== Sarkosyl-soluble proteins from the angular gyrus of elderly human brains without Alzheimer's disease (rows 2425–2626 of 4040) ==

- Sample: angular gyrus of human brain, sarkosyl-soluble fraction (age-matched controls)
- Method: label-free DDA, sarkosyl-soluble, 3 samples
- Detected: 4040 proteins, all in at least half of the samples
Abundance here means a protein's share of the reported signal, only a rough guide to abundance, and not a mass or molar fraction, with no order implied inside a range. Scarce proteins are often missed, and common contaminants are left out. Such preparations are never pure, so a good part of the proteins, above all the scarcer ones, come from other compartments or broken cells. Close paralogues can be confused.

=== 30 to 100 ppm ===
gene,protein id,name,annotated in
ABCF2,Q9UG63,ATP-binding cassette sub-family F member 2,
ABCF3,Q9NUQ8,ATP-binding cassette sub-family F member 3,
ACAN,P16112,Aggrecan core protein,secreted and extracellular space
ACOT2,P49753,"Acyl-coenzyme A thioesterase 2, mitochondrial",mitochondrion
ACOT8,O14734,Acyl-coenzyme A thioesterase 8,peroxisome
ACP1,P24666,Low molecular weight phosphotyrosine protein phosphatase,cytoplasm
ADCY5,O95622,Adenylate cyclase type 5,cell membrane and cell projection
ADPRS,Q9NX46,ADP-ribosylhydrolase ARH3,nucleus and cytoplasm
ADSL,P30566,Adenylosuccinate lyase,
AGPAT3,Q9NRZ7,1-acyl-sn-glycerol-3-phosphate acyltransferase gamma,endoplasmic reticulum and nucleus
AGPAT5,Q9NUQ2,1-acyl-sn-glycerol-3-phosphate acyltransferase epsilon,endoplasmic reticulum and nucleus
AIMP2,Q13155,Aminoacyl tRNA synthase complex-interacting multifunctional protein 2,cytoplasm and cytosol
ALDH18A1,P54886,Delta-1-pyrroline-5-carboxylate synthase,mitochondrion
AMER2,Q8N7J2,APC membrane recruitment protein 2,cell membrane
AMPD2,Q01433,AMP deaminase 2,
ANP32B,Q92688,Acidic leucine-rich nuclear phosphoprotein 32 family member B,nucleus and cytoplasm
AP3B1,O00203,AP-3 complex subunit beta-1,cytoplasmic vesicle and clathrin-coated vesicle membrane
API5,Q9BZZ5,Apoptosis inhibitor 5,nucleus and cytoplasm
APLP2,Q06481,Amyloid beta precursor like protein 2,cell membrane and nucleus
APOB,P04114,Apolipoprotein B-100,cytoplasm and secreted
APOL1,O14791,Apolipoprotein L1,secreted
ARHGAP21,Q5T5U3,Rho GTPase-activating protein 21,Golgi and cell junction
ARHGAP32,A7KAX9,Rho GTPase-activating protein 32,postsynaptic density and cell projection
ARHGEF11,O15085,Rho guanine nucleotide exchange factor 11,cytoplasm and membrane
ASTN1,O14525,Astrotactin-1,cell membrane and perikaryon
ATG4B,Q9Y4P1,Cysteine protease ATG4B,cytoplasm and cytosol
ATP13A1,Q9HD20,Endoplasmic reticulum transmembrane helix translocase,endoplasmic reticulum
BCAP31,P51572,B-cell receptor-associated protein 31,endoplasmic reticulum
BCAT2,O15382,"Branched-chain-amino-acid aminotransferase, mitochondrial",mitochondrion
C1QC,P02747,Complement C1q subcomponent subunit C,secreted and cell surface
C9orf72,Q96LT7,Guanine nucleotide exchange factor C9orf72,cytoplasm and nucleus
CACNB4,O00305,Voltage-dependent L-type calcium channel subunit beta-4,
CAT,P04040,Catalase,peroxisome
CBR4,Q8N4T8,3-oxoacyl-[acyl-carrier-protein] reductase,mitochondrion
CCDC93,Q567U6,Coiled-coil domain-containing protein 93,early endosome
CELF2,O95319,CUGBP Elav-like family member 2,nucleus and cytoplasm
CEP170,Q5SW79,Centrosomal protein of 170 kDa,cytoplasm and cytoskeleton
CEP85,Q6P2H3,Centrosomal protein of 85 kDa,cytoplasm and cytoskeleton
CHM,P24386,Rab proteins geranylgeranyltransferase component A 1,cytoplasm and cytosol
CIAPIN1,Q6FI81,Anamorsin,cytoplasm and nucleus
CLIC1,O00299,Chloride intracellular channel protein 1,nucleus and cytoplasm
CLTB,P09497,Clathrin light chain B,cytoplasmic vesicle membrane and membrane
CLVS1,Q8IUQ0,Clavesin-1,Golgi and cytoplasmic vesicle
CSNK2B,P67870,Casein kinase II subunit beta,nucleus
CSRP2,Q16527,Cysteine and glycine-rich protein 2,nucleus
CTNNA3,Q9UI47,Catenin alpha-3,cytoplasm and cytoskeleton
CTSG,P08311,Cathepsin G,cell membrane and cytoplasmic granule
DAP3,P51398,Small ribosomal subunit protein mS29,mitochondrion
DCAKD,Q8WVC6,Dephospho-CoA kinase domain-containing protein,
DEK,P35659,Protein DEK,nucleus
DENND4B,O75064,DENN domain-containing protein 4B,Golgi
DGKA,P23743,Diacylglycerol kinase alpha,cytoplasm and cytosol
DGKQ,P52824,Diacylglycerol kinase theta,cytoplasm and cytosol
DIP2A,Q14689,Disco-interacting protein 2 homolog A,cell membrane and mitochondrion
DNAH14,Q0VDD8,Dynein axonemal heavy chain 14,cytoplasm and cytoskeleton
DNAJC19,Q96DA6,Mitochondrial import inner membrane translocase subunit TIM14,mitochondrion
DOCK1,Q14185,Dedicator of cytokinesis protein 1,cytoplasm and membrane
DPY19L1,Q2PZI1,Protein C-mannosyl-transferase DPY19L1,endoplasmic reticulum
ECI2,O75521,Enoyl-CoA delta isomerase 2,mitochondrion and peroxisome
EEA1,Q15075,Early endosome antigen 1,cytoplasm and early endosome membrane
EFR3A,Q14156,Protein EFR3 homolog A,cell membrane and cytoplasm
EIF1AY,O14602,"Eukaryotic translation initiation factor 1A, Y-chromosomal",cytoplasm
EIF2S1,P05198,Eukaryotic translation initiation factor 2 subunit 1,cytoplasm and stress granule
EIF3G,O75821,Eukaryotic translation initiation factor 3 subunit G,cytoplasm and nucleus
ELAVL3,Q14576,ELAV-like protein 3,
ELAVL4,P26378,ELAV-like protein 4,cytoplasm and perikaryon
EPS15L1,Q9UBC2,Epidermal growth factor receptor substrate 15-like 1,cell membrane and nucleus
ERG28,Q9UKR5,Ergosterol biosynthetic protein 28 homolog,endoplasmic reticulum
ERGIC1,Q969X5,Endoplasmic reticulum-Golgi intermediate compartment protein 1,endoplasmic reticulum and Golgi
EXOC8,Q8IYI6,Exocyst complex component 8,cytoplasm and perinuclear region
FBXO44,Q9H4M3,F-box only protein 44,
FGF1,P05230,Fibroblast growth factor 1,secreted and cytoplasm
FGF2,P09038,Fibroblast growth factor 2,secreted and nucleus
FN3KRP,Q9HA64,Ketosamine-3-kinase,
FNTB,P49356,Protein farnesyltransferase subunit beta,
FOLH1,Q04609,Glutamate carboxypeptidase 2,cell membrane and cytoplasm
GABRA3,P34903,Gamma-aminobutyric acid receptor subunit alpha-3,postsynaptic cell membrane and cell membrane
GLDC,P23378,"Glycine dehydrogenase (decarboxylating), mitochondrial",mitochondrion
GMPPB,Q9Y5P6,Mannose-1-phosphate guanylyltransferase catalytic subunit beta,cytoplasm
GMPR2,Q9P2T1,GMP reductase 2,
GNPAT,O15228,Dihydroxyacetone phosphate acyltransferase,peroxisome
GORASP2,Q9H8Y8,Golgi reassembly-stacking protein 2,Golgi and endoplasmic reticulum
GRPEL1,Q9HAV7,"GrpE protein homolog 1, mitochondrial",mitochondrion
GRSF1,Q12849,G-rich sequence factor 1,mitochondrion and cytoplasm
GSTM5,P46439,Glutathione S-transferase Mu 5,cytoplasm
HERC1,Q15751,Probable E3 ubiquitin-protein ligase HERC1,membrane and cytoplasm
HERC4,Q5GLZ8,Probable E3 ubiquitin-protein ligase HERC4,cytoplasm and cytosol
HLA-B,P01889,"HLA class I histocompatibility antigen, B alpha chain",cell membrane and endoplasmic reticulum
HMGCL,P35914,"Hydroxymethylglutaryl-CoA lyase, mitochondrial",mitochondrion and peroxisome
HNRNPF,P52597,Heterogeneous nuclear ribonucleoprotein F,nucleus and nucleoplasm
HRAS,P01112,GTPase HRas,cell membrane and Golgi
IGHM,P01871,Immunoglobulin heavy constant mu,secreted and cell membrane
ITGB8,P26012,Integrin beta-8,cell membrane
ITM2B,Q9Y287,Integral membrane protein 2B,Golgi and cell membrane
KCNA1,Q09470,Potassium voltage-gated channel subfamily A member 1,cell membrane and membrane
KCND3,Q9UK17,A-type voltage-gated potassium channel KCND3,cell membrane and sarcolemma
KCNQ2,O43526,Potassium voltage-gated channel subfamily KQT member 2,cell membrane
KRAS,P01116,GTPase KRas,cell membrane and endomembrane system
KSR1,Q8IVT5,Kinase suppressor of Ras 1,cytoplasm and membrane
LCMT1,Q9UIC8,Leucine carboxyl methyltransferase 1,
LGALS3,P17931,Galectin-3,cytoplasm and nucleus
MACROH2A2,Q9P0M6,Core histone macro-H2A.2,nucleus and chromosome
MAPK9,P45984,Mitogen-activated protein kinase 9,cytoplasm and nucleus
METAP2,P50579,Methionine aminopeptidase 2,cytoplasm
MICU1,Q9BPX6,"Calcium uptake protein 1, mitochondrial",mitochondrion
MICU3,Q86XE3,"Calcium uptake protein 3, mitochondrial",mitochondrion
MLYCD,O95822,"Malonyl-CoA decarboxylase, mitochondrial",cytoplasm and mitochondrion
MMAB,Q96EY8,Corrinoid adenosyltransferase MMAB,mitochondrion
MOCS2,O96007,Molybdopterin synthase catalytic subunit,cytoplasm and cytosol
MRPL15,Q9P015,Large ribosomal subunit protein uL15m,mitochondrion
MRPL47,Q9HD33,Large ribosomal subunit protein uL29m,mitochondrion
MTMR12,Q9C0I1,Myotubularin-related protein 12,cytoplasm and sarcoplasmic reticulum
MYL12B,O14950,Myosin regulatory light chain 12B,
MYL6,P60660,Myosin light polypeptide 6,
MYO1E,Q12965,Unconventional myosin-Ie,cytoplasm and cytoskeleton
NAXE,Q8NCW5,NAD(P)H-hydrate epimerase,mitochondrion and secreted
NCALD,P61601,Neurocalcin-delta,
NCK2,O43639,Cytoplasmic protein NCK2,cytoplasm and endoplasmic reticulum
NIPSNAP3B,Q9BS92,Protein NipSnap homolog 3B,
NKIRAS1,Q9NYS0,NF-kappa-B inhibitor-interacting Ras-like protein 1,cytoplasm
NPLOC4,Q8TAT6,Nuclear protein localization protein 4 homolog,cytoplasm and cytosol
NQO2,P16083,Ribosyldihydronicotinamide dehydrogenase [quinone],cytoplasm
NUBPL,Q8TB37,Iron-sulfur cluster transfer protein NUBPL,mitochondrion
NUDT9,Q9BW91,"ADP-ribose pyrophosphatase, mitochondrial",mitochondrion
NUMBL,Q9Y6R0,Numb-like protein,cytoplasm
NUP155,O75694,Nuclear pore complex protein Nup155,nucleus and nuclear pore complex
NUP93,Q8N1F7,Nuclear pore complex protein Nup93,nucleus and nuclear pore complex
OLFML3,Q9NRN5,Olfactomedin-like protein 3,secreted
PABPC4,Q13310,Polyadenylate-binding protein 4,cytoplasm
PANK2,Q9BZ23,"Pantothenate kinase 2, mitochondrial",mitochondrion and nucleus
PBDC1,Q9BVG4,Protein PBDC1,
PCNT,O95613,Pericentrin,cytoplasm and cytoskeleton
PGP,A6NDG6,Glycerol-3-phosphate phosphatase,
PITPNM1,O00562,Membrane-associated phosphatidylinositol transfer protein 1,cytoplasm and Golgi
PLCL2,Q9UPR0,Inactive phospholipase C-like protein 2,cytoplasm
PLXNA2,O75051,Plexin-A2,cell membrane
PLXND1,Q9Y4D7,Plexin-D1,cell membrane and cell projection
POLDIP2,Q9Y2S7,Polymerase delta-interacting protein 2,mitochondrion and nucleus
PPA2,Q9H2U2,"Inorganic pyrophosphatase 2, mitochondrial",mitochondrion
PPIL3,Q9H2H8,Peptidyl-prolyl cis-trans isomerase-like 3,
PPM1J,Q5JR12,Protein phosphatase 1J,
PPP3CC,P48454,Serine/threonine-protein phosphatase 2B catalytic subunit gamma isoform,mitochondrion
PPP6R2,O75170,Serine/threonine-protein phosphatase 6 regulatory subunit 2,cytoplasm
PRKN,O60260,E3 ubiquitin-protein ligase parkin,cytoplasm and cytosol
PSMB5,P28074,Proteasome subunit beta type-5,cytoplasm and nucleus
PTK2,Q05397,Focal adhesion kinase 1,cell junction and focal adhesion
PTPN5,P54829,Tyrosine-protein phosphatase non-receptor type 5,endoplasmic reticulum
PTRH2,Q9Y3E5,"Peptidyl-tRNA hydrolase 2, mitochondrial",mitochondrion
RAB22A,Q9UL26,Ras-related protein Rab-22A,endosome membrane and cell membrane
RAB9B,Q9NP90,Ras-related protein Rab-9B,cell membrane and cytoplasmic vesicle
RALY,Q9UKM9,RNA-binding protein Raly,nucleus
RBX1,P62877,E3 ubiquitin-protein ligase RBX1,cytoplasm and nucleus
REEP1,Q9H902,Receptor expression-enhancing protein 1,membrane and mitochondrion
RHOT2,Q8IXI1,Mitochondrial Rho GTPase 2,mitochondrion
RNF123,Q5XPI4,E3 ubiquitin-protein ligase RNF123,cytoplasm
RPA1,P27694,Replication protein A 70 kDa DNA-binding subunit,nucleus and pml body
RPL37A,P61513,Large ribosomal subunit protein eL43,cytoplasm
RPS27A,P62979,Ubiquitin-ribosomal protein eS31 fusion protein,cytoplasm and nucleus
RTN4RL2,Q86UN3,Reticulon-4 receptor-like 2,cell membrane and membrane raft
S100A11,P31949,Protein S100-A11,cytoplasm and nucleus
SAP18,O00422,Histone deacetylase complex subunit SAP18,nucleus and cytoplasm
SDSL,Q96GA7,Serine dehydratase-like,
SEC16A,O15027,Protein transport protein Sec16A,endoplasmic reticulum and Golgi
SEC61A1,P61619,Protein transport protein Sec61 subunit alpha isoform 1,endoplasmic reticulum
SF3A3,Q12874,Splicing factor 3A subunit 3,nucleus
SGTA,O43765,Small glutamine-rich tetratricopeptide repeat-containing protein alpha,cytoplasm and nucleus
SLC12A4,Q9UP95,Solute carrier family 12 member 4,cell membrane
SLC14A1,Q13336,Urea transporter 1,cell membrane and basolateral cell membrane
SLC25A14,O95258,Brain mitochondrial carrier protein 1,mitochondrion
SMAD2,Q15796,Mothers against decapentaplegic homolog 2,cytoplasm and nucleus
SMCR8,Q8TEV9,Guanine nucleotide exchange protein SMCR8,cytoplasm and nucleus
SNAP47,Q5SQN1,Synaptosomal-associated protein 47,endomembrane system and cytoplasm
SPHK2,Q9NRA0,Sphingosine kinase 2,cytoplasm and nucleus
SPIRE1,Q08AE8,Protein spire homolog 1,cytoplasm and cytoskeleton
SPR,P35270,Sepiapterin reductase,cytoplasm
SPTBN4,Q9H254,"Spectrin beta chain, non-erythrocytic 4",cytoplasm and cytoskeleton
SRP9,P49458,Signal recognition particle 9 kDa protein,cytoplasm
SRPRB,Q9Y5M8,Signal recognition particle receptor subunit beta,endoplasmic reticulum
SRRM2,Q9UQ35,Serine/arginine repetitive matrix protein 2,nucleus
STX5,Q13190,Syntaxin-5,endoplasmic reticulum and Golgi
SYT3,Q9BQG1,Synaptotagmin-3,cell membrane and cytoplasmic vesicle
TBC1D15,Q8TC07,TBC1 domain family member 15,cytoplasm
TBRG4,Q969Z0,FAST kinase domain-containing protein 4,mitochondrion
TM9SF3,Q9HD45,Transmembrane 9 superfamily member 3,membrane
TMCO1,Q9UM00,Calcium load-activated calcium channel,endoplasmic reticulum and Golgi
TMEM186,Q96B77,Transmembrane protein 186,mitochondrion
TNIK,Q9UKE5,TRAF2 and NCK-interacting protein kinase,nucleus and cytoplasm
TRAPPC2,P0DI81,Trafficking protein particle complex subunit 2,cytoplasm and perinuclear region
TRIM32,Q13049,E3 ubiquitin-protein ligase TRIM32,cytoplasm and mitochondrion
TSN,Q15631,Translin,cytoplasm and nucleus
TTYH3,Q9C0H2,Protein tweety homolog 3,cell membrane
TUBGCP2,Q9BSJ2,Gamma-tubulin complex component 2,cytoplasm and cytoskeleton
UBE2E3,Q969T4,Ubiquitin-conjugating enzyme E2 E3,nucleus and cytoplasm
UCKL1,Q9NWZ5,Uridine-cytidine kinase-like 1,cytoplasm and nucleus
VPS39,Q96JC1,Vam6/Vps39-like protein,cytoplasm and lysosome
VTA1,Q9NP79,Vacuolar protein sorting-associated protein VTA1 homolog,cytoplasm and endosome membrane
WASHC4,Q2M389,WASH complex subunit 4,early endosome
WDR17,Q8IZU2,WD repeat-containing protein 17,
WDR26,Q9H7D7,WD repeat-containing protein 26,cytoplasm and nucleus
WDR44,Q5JSH3,WD repeat-containing protein 44,cytoplasm and cytosol
WDR77,Q9BQA1,Methylosome protein WDR77,nucleus and cytoplasm
ZMPSTE24,O75844,CAAX prenyl protease 1 homolog,endoplasmic reticulum and nucleus